RHTO_00192 (Carboxypeptidase) in Rhodotorula toruloides

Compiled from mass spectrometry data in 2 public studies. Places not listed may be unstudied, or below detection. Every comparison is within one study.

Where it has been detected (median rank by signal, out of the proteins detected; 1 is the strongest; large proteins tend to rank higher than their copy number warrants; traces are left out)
cultured cells  #850 of 3000 (2 studies, 430 to 1300)

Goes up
120 h stationary phase vs 48 h exponential phase, in Rhodotorula toruloides cells grown on xylose in batch bioreactors: 2.1x (n=3)
168 h late stationary phase vs 48 h exponential phase, in Rhodotorula toruloides cells grown on xylose in batch bioreactors: 2.1x (n=3)